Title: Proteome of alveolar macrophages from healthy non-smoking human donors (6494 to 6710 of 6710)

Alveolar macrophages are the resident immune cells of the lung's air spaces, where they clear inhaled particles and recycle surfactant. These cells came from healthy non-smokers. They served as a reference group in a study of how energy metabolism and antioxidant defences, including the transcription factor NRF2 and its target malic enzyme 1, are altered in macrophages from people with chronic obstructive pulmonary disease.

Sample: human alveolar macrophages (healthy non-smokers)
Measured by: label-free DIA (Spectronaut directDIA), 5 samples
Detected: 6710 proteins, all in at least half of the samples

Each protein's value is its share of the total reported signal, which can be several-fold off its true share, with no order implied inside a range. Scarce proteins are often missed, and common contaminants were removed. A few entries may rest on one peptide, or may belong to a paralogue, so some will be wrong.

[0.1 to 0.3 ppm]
gene	accession	name
APOL3	O95236	Apolipoprotein L3
APTX	Q7Z2E3	Aprataxin
BANP	Q8N9N5	Protein BANP
CDKN2AIPNL	Q96HQ2	CDKN2AIP N-terminal-like protein
CIR1	Q86X95	Corepressor interacting with RBPJ 1
CLIC3	O95833	Chloride intracellular channel protein 3
CTSO	P43234	Cathepsin O
CXCL8	P10145	Interleukin-8
ECD	O95905	Protein ecdysoneless homolog
EEF2K	O00418	Eukaryotic elongation factor 2 kinase
GMCL1	Q96IK5	Germ cell-less protein-like 1
IFRD2	Q12894	Interferon-related developmental regulator 2
KICS2	Q96MD2	KICSTOR subunit 2
MAPKAP1	Q9BPZ7	Target of rapamycin complex 2 subunit MAPKAP1
MAX	P61244	Protein max
MXRA7	P84157	Matrix-remodeling-associated protein 7
NFRKB	Q6P4R8	Nuclear factor related to kappa-B-binding protein
OR6C70	A6NIJ9	Olfactory receptor 6C70
ORC3	Q9UBD5	Origin recognition complex subunit 3
PLEKHF1	Q96S99	Pleckstrin homology domain-containing family F member 1
PNISR	Q8TF01	Arginine/serine-rich protein PNISR
QPRT	Q15274	Nicotinate-nucleotide pyrophosphorylase [carboxylating]
RARA/RARB	P10276	Retinoic acid receptor alpha
RCN3	Q96D15	Reticulocalbin-3
SAMD4B	Q5PRF9	Protein Smaug homolog 2
SENP8	Q96LD8	Sentrin-specific protease 8
SLC35D2	Q76EJ3	Nucleotide sugar transporter SLC35D2
SPTBN2	O15020	Spectrin beta chain, non-erythrocytic 2
TAS2R1	Q9NYW7	Taste receptor type 2 member 1
TIMM8B	Q9Y5J9	Mitochondrial import inner membrane translocase subunit Tim8 B
TMEM237	Q96Q45	Transmembrane protein 237
TMEM39A	Q9NV64	Transmembrane protein 39A
TNFRSF1B	P20333	Tumor necrosis factor receptor superfamily member 1B
TRIM27	P14373	Zinc finger protein RFP
ZFAND6	Q6FIF0	AN1-type zinc finger protein 6

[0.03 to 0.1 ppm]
gene	accession	description
ACER3	Q9NUN7	Alkaline ceramidase 3
ADAM28	Q9UKQ2	Disintegrin and metalloproteinase domain-containing protein 28
AFF4	Q9UHB7	AF4/FMR2 family member 4
ANKH	Q9HCJ1	Mineralization regulator ANKH
ANTXR2	P58335	Anthrax toxin receptor 2
ARHGAP21	Q5T5U3	Rho GTPase-activating protein 21
ARHGEF40	Q8TER5	Rho guanine nucleotide exchange factor 40
ATRN	O75882	Attractin
BCR	P11274	Breakpoint cluster region protein
BLTP1	Q2LD37	Bridge-like lipid transfer protein family member 1
C19orf47	Q8N9M1	Uncharacterized protein C19orf47
C2CD2	Q9Y426	C2 domain-containing protein 2
C2CD3	Q4AC94	C2 domain-containing protein 3
CAB39L	Q9H9S4	Calcium-binding protein 39-like
CABIN1	Q9Y6J0	Calcineurin-binding protein cabin-1
CASC3	O15234	Protein CASC3
CAVIN2	O95810	Caveolae-associated protein 2
CBLL1	Q75N03	E3 ubiquitin-protein ligase Hakai
CCL20	P78556	C-C motif chemokine 20
CCNT2	O60583	Cyclin-T2
CD207	Q9UJ71	C-type lectin domain family 4 member K
CDK13	Q14004	Cyclin-dependent kinase 13
CDKN1A	P38936	Cyclin-dependent kinase inhibitor 1
CHPF2	Q9P2E5	Chondroitin sulfate glucuronyltransferase
CIZ1	Q9ULV3	Cip1-interacting zinc finger protein
CLC	Q05315	Galectin-10
CLEC4A	Q9UMR7	C-type lectin domain family 4 member A
CNN3	Q15417	Calponin-3
COP1	Q8NHY2	E3 ubiquitin-protein ligase COP1
CPEB2/CPEB3	Q7Z5Q1	Cytoplasmic polyadenylation element-binding protein 2
CREB3	O43889	Cyclic AMP-responsive element-binding protein 3
CRYBG3	Q68DQ2	Very large A-kinase anchor protein
CTIF	O43310	CBP80/20-dependent translation initiation factor
CYGB	Q8WWM9	Cytoglobin
DAXX	Q9UER7	Death domain-associated protein 6
DDX51	Q8N8A6	ATP-dependent RNA helicase DDX51
DIS3L	Q8TF46	DIS3-like exonuclease 1
DNAH10	Q8IVF4	Dynein axonemal heavy chain 10
DNAJC5B	Q9UF47	DnaJ homolog subfamily C member 5B
DUS3L	Q96G46	tRNA-dihydrouridine(47) synthase [NAD(P)(+)]-like
E2F3	O00716	Transcription factor E2F3
EHD2	Q9NZN4	EH domain-containing protein 2
EOLA1/EOLA2	Q8TE69	Protein EOLA1
FAM81B	Q96LP2	Protein FAM81B
FEM1B	Q9UK73	Protein fem-1 homolog B
GABPB1	Q06547	GA-binding protein subunit beta-1
GALNT10	Q86SR1	Polypeptide N-acetylgalactosaminyltransferase 10
GNE	Q9Y223	Bifunctional UDP-N-acetylglucosamine 2-epimerase/N-acetylmannosamine kinase
GPR155	Q7Z3F1	Lysosomal cholesterol signaling protein
GSTCD	Q8NEC7	Glutathione S-transferase C-terminal domain-containing protein
HAUS5	O94927	HAUS augmin-like complex subunit 5
HBE1	P02100	Hemoglobin subunit epsilon
HERPUD1	Q15011	Homocysteine-responsive endoplasmic reticulum-resident ubiquitin-like domain member 1 protein
HHAT	Q5VTY9	Protein-cysteine N-palmitoyltransferase HHAT
IFI27	P40305	Interferon alpha-inducible protein 27, mitochondrial
IKBKE	Q14164	Inhibitor of nuclear factor kappa-B kinase subunit epsilon
ING2	Q9H160	Inhibitor of growth protein 2
INIP	Q9NRY2	SOSS complex subunit C
INPP5F	Q9Y2H2	Phosphatidylinositide phosphatase SAC2
IPO13	O94829	Importin-13
IRAK1	P51617	Interleukin-1 receptor-associated kinase 1
KCNN4	O15554	Intermediate conductance calcium-activated potassium channel protein 4
LILRA2	Q8N149	Leukocyte immunoglobulin-like receptor subfamily A member 2
LIMD2	Q9BT23	LIM domain-containing protein 2
LY6D	Q14210	Lymphocyte antigen 6D
MANBAL	Q9NQG1	Protein MANBAL
MAP1A	P78559	Microtubule-associated protein 1A
MED31	Q9Y3C7	Mediator of RNA polymerase II transcription subunit 31
METTL1	Q9UBP6	tRNA (guanine-N(7)-)-methyltransferase
MFSD9	Q8NBP5	Major facilitator superfamily domain-containing protein 9
MLX	Q9UH92	Max-like protein X
MMP8	P22894	Neutrophil collagenase
MYOZ1	Q9NP98	Myozenin-1
N4BP2	Q86UW6	NEDD4-binding protein 2
NAA16	Q6N069	N-alpha-acetyltransferase 16, NatA auxiliary subunit
NAPB	Q9H115	Beta-soluble NSF attachment protein
NCAPG	Q9BPX3	Condensin complex subunit 3
NR1H2/NR1H3	P55055	Oxysterols receptor LXR-beta
NUMBL	Q9Y6R0	Numb-like protein
ODF2L	Q9ULJ1	Protein BCAP
PATJ	Q8NI35	InaD-like protein
PCMTD1	Q96MG8	Protein-L-isoaspartate O-methyltransferase domain-containing protein 1
PDE8A	O60658	High affinity cAMP-specific and IBMX-insensitive 3',5'-cyclic phosphodiesterase 8A
PEX10	O60683	Peroxisome biogenesis factor 10
PHACTR2	O75167	Phosphatase and actin regulator 2
PKD2	Q13563	Polycystin-2
PKP4/CTNND2	Q99569	Plakophilin-4
PLEKHO1	Q53GL0	Pleckstrin homology domain-containing family O member 1
PLXNA2	O75051	Plexin-A2
POLR1E	Q9GZS1	DNA-directed RNA polymerase I subunit RPA49
PRKAG2	Q9UGJ0	5'-AMP-activated protein kinase subunit gamma-2
PTP4A1	Q93096	Protein tyrosine phosphatase type IVA 1
PTPN18	Q99952	Tyrosine-protein phosphatase non-receptor type 18
RAPGEF6	Q8TEU7	Rap guanine nucleotide exchange factor 6
RB1CC1	Q8TDY2	RB1-inducible coiled-coil protein 1
RBM33	Q96EV2	RNA-binding protein 33
RBMX2	Q9Y388	RNA-binding motif protein, X-linked 2
REPIN1	Q9BWE0	DNA-binding protein REPIN1
RFFL	Q8WZ73	E3 ubiquitin-protein ligase rififylin
RFX1	P22670	MHC class II regulatory factor RFX1
RILPL1	Q5EBL4	RILP-like protein 1
RNF168	Q8IYW5	E3 ubiquitin-protein ligase RNF168
RNF185	Q96GF1	E3 ubiquitin-protein ligase RNF185
RPAP2	Q8IXW5	Putative RNA polymerase II subunit B1 CTD phosphatase RPAP2
RSPRY1	Q96DX4	RING finger and SPRY domain-containing protein 1
S100B	P04271	Protein S100-B
SAMD8	Q96LT4	Sphingomyelin synthase-related protein 1
SEC14L1	Q92503	SEC14-like protein 1
SEMG2	Q02383	Semenogelin-2
SERPINE1	P05121	Plasminogen activator inhibitor 1
SESTD1	Q86VW0	SEC14 domain and spectrin repeat-containing protein 1
SIGLEC15	Q6ZMC9	Sialic acid-binding Ig-like lectin 15
SIN3B	O75182	Paired amphipathic helix protein Sin3b
SLAMF7	Q9NQ25	SLAM family member 7
SLC18B1	Q6NT16	MFS-type transporter SLC18B1
SLC20A2	Q08357	Sodium-dependent phosphate transporter 2
SLC26A6	Q9BXS9	Solute carrier family 26 member 6
SLC28A3	Q9HAS3	Solute carrier family 28 member 3
SLC48A1	Q6P1K1	Heme transporter HRG1
SNCA	P37840	Alpha-synuclein
SNX16	P57768	Sorting nexin-16
SPIRE2	Q8WWL2	Protein spire homolog 2
ST3GAL5	Q9UNP4	Lactosylceramide alpha-2,3-sialyltransferase
STRBP	Q96SI9	Spermatid perinuclear RNA-binding protein
SUZ12	Q15022	Polycomb protein SUZ12
TAF1	P21675	Transcription initiation factor TFIID subunit 1
TBC1D14	Q9P2M4	TBC1 domain family member 14
TDRD3	Q9H7E2	Tudor domain-containing protein 3
TJAP1	Q5JTD0	Tight junction-associated protein 1
TLR4	O00206	Toll-like receptor 4
TMEM131L	A2VDJ0	Transmembrane protein 131-like
TNRC6B	Q9UPQ9	Trinucleotide repeat-containing gene 6B protein
TRAF3IP3	Q9Y228	TRAF3-interacting JNK-activating modulator
UBTD2	Q8WUN7	Ubiquitin domain-containing protein 2
UBXN8	O00124	UBX domain-containing protein 8
XPR1	Q9UBH6	Solute carrier family 53 member 1
YAF2	Q8IY57	YY1-associated factor 2
ZBTB40	Q9NUA8	Zinc finger and BTB domain-containing protein 40
ZFAND5	O76080	AN1-type zinc finger protein 5
ZMYM3	Q14202	Zinc finger MYM-type protein 3
ZMYND11	Q15326	Zinc finger MYND domain-containing protein 11
ZNF385B	Q569K4	Zinc finger protein 385B
ZNF787	Q6DD87	Zinc finger protein 787
ZNF888/ZNF28/ZNF468/…	P0CJ79	Zinc finger protein 888

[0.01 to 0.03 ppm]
gene	accession	name
ARID4B	Q4LE39	AT-rich interactive domain-containing protein 4B
ASNS	P08243	Asparagine synthetase [glutamine-hydrolyzing]
ATAD2/ATAD2B	Q6PL18	ATPase family AAA domain-containing protein 2
ATF3	P18847	Cyclic AMP-dependent transcription factor ATF-3
ATR	Q13535	Serine/threonine-protein kinase ATR
CCNL2	Q96S94	Cyclin-L2
CDAN1	Q8IWY9	Codanin-1
CENPC	Q03188	Centromere protein C
DNAH7	Q8WXX0	Dynein axonemal heavy chain 7
H1-1	Q02539	Histone H1.1
IGLV3-9/IGLV3-21	A0A075B6K5	Immunoglobulin lambda variable 3-9
IRF6	O14896	Interferon regulatory factor 6
MCTP2	Q6DN12	Multiple C2 and transmembrane domain-containing protein 2
MT2A	P02795	Metallothionein-2
NCCRP1	Q6ZVX7	F-box only protein 50
NEXN	Q0ZGT2	Nexilin
NFX1	Q12986	Transcriptional repressor NF-X1
NRIP1	P48552	Nuclear receptor-interacting protein 1
PKNOX1	P55347	Homeobox protein PKNOX1
PPP2R3A	Q06190	Serine/threonine-protein phosphatase 2A regulatory subunit B'' subunit alpha
PSAT1	Q9Y617	Phosphoserine aminotransferase
RILPL2	Q969X0	RILP-like protein 2
SP4	Q02446	Transcription factor Sp4
SPECC1L	Q69YQ0	Cytospin-A
SPOUT1	Q5T280	28S rRNA (uridine-N(3))-methyltransferase
TCEAL1	Q15170	Transcription elongation factor A protein-like 1
TCF20	Q9UGU0	Transcription factor 20
TM4SF1	P30408	Transmembrane 4 L6 family member 1
TMEM102	Q8N9M5	Transmembrane protein 102
TRAM2	Q15035	Translocating chain-associated membrane protein 2

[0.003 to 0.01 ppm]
gene	accession	description
CFAP210	Q0VFZ6	Cilia- and flagella- associated protein 210
CLUAP1	Q96AJ1	Clusterin-associated protein 1
COQ4	Q9Y3A0	Ubiquinone biosynthesis protein COQ4 homolog, mitochondrial
DEFB112	Q30KQ8	Beta-defensin 112
LSR	Q86X29	Lipolysis-stimulated lipoprotein receptor
MLLT6	P55198	Protein AF-17
RLF	Q13129	Zinc finger protein Rlf
SCARF1	Q14162	Scavenger receptor class F member 1